## Metabolite changes in stimulated mouse B cells lacking Tfam

Tfam is a transcription factor needed to copy and express mitochondrial DNA, so its loss impairs the build-up of the respiratory chain. Mice lacking Tfam only in B cells, made with a Cre driver active from early B cell development, were compared with wild-type littermates. Unexpectedly, the study found that the blocked germinal centre reaction in these mice was not caused by a shortfall in energy supply but was associated with defective remodelling of the lysosomal compartment. Splenic naive B cells were purified and stimulated for 24 hours with anti-IgM, anti-CD40, IL-4 and IL-5 before central carbon metabolites were measured by gas chromatography–mass spectrometry.

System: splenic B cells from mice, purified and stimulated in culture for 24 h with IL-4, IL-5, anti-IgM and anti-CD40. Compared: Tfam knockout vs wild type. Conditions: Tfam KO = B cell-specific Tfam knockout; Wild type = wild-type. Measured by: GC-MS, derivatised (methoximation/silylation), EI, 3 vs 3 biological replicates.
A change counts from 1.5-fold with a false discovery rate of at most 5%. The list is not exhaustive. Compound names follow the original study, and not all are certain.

Of 18 compounds tested, 4 were higher and none lower in “Tfam KO” than in “Wild type”.

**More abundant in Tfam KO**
compound	fold change
Malic acid	9.2-fold
Glutamic acid	4.2-fold
Citric acid	2.8-fold
Cholesterol	1.5-fold

Malic acid and citric acid are higher in the knockout cells, in keeping with TCA cycle intermediates piling up when oxidative phosphorylation runs more slowly; malate, downstream of succinate dehydrogenase, shows the largest rise. Glutamic acid, made from the TCA intermediate 2-oxoglutarate, is also higher, and cholesterol is modestly higher. Because the gene is deleted early in B cell development, knockout cells may differ in their developmental history as well as in mitochondrial function.